## nipsnap2 (Protein NipSnap homolog 2), Danio rerio [Q9PU58]

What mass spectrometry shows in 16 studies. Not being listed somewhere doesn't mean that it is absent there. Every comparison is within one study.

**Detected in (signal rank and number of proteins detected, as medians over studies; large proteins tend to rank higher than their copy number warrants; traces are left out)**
- brain — no. 88 of 800 (1 study)
- retina — no. 110 of 1300 (1 study)
- ventricle — no. 260 of 5000 (1 study)
- heart — no. 140 of 1200 (1 study)
- atrium — no. 330 of 5300 (1 study)
- medulla oblongata — no. 200 of 580 (1 study)
- larval trunk — no. 620 of 5700 (1 study)
- heart atrium — no. 250 of 830 (1 study)
- tectum and habenula — no. 310 of 720 (1 study)
- larva — no. 1100 of 6000 (1 study)
- telencephalon — no. 390 of 700 (1 study)
- PAC2 cells — no. 1200 of 6400 (1 study)
- eye — no. 940 of 2700 (1 study)
- testis — no. 600 of 1100 (1 study)
- embryo — no. 1500 of 5700 (2 studies, 1400 to 1600)
- sperm — no. 1500 of 4700 (1 study)
- liver — no. 1700 of 5200 (1 study)

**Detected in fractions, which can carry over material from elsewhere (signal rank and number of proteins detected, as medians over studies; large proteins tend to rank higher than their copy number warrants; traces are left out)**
- skeletal muscle, mitochondria — no. 220 of 1100 (1 study)
- retina photoreceptors, outer segments — no. 260 of 1000 (1 study)